sumT – Uroporphyrinogen-III C-methyltransferase, Bacillus subtilis [O34744]

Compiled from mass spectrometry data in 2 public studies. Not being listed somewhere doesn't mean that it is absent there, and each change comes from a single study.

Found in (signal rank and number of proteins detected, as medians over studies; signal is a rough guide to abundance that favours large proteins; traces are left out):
  spores and germinating cells: rank 860 of 1500 (1 study)
  pellicle biofilm: rank 1200 of 2500 (1 study)

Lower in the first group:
  20 h vs 8 h of biofilm growth — pellicle biofilm of Bacillus subtilis NCIB 3610 — 4.2× (n=3)
  32 h vs 8 h of biofilm growth — pellicle biofilm of Bacillus subtilis NCIB 3610 — 9.7× (n=3)